# Sus scrofa NP_001001862.1 troponin C, skeletal muscle

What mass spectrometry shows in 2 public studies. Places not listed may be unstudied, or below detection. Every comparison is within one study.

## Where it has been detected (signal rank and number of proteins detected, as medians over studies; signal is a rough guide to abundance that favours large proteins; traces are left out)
- skeletal muscle (thigh); no. 27 of 1700 (1 study)
- skeletal muscle (upper arm); no. 28 of 1600 (1 study)
- skeletal muscle; no. 32 of 1800 (2 studies, 27 to 36)
- biceps femoris muscle; no. 27 of 910 (1 study)
- triceps brachii muscle; no. 28 of 950 (1 study)

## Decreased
- DMD exon 52 deletion vs wild type, younger than 1 week [skeletal muscle of domestic pigs]: 3.8× (n=4)
- DMD exon 52 deletion vs wild type, 4 months old [skeletal muscle of domestic pigs]: 1.5× (n=4)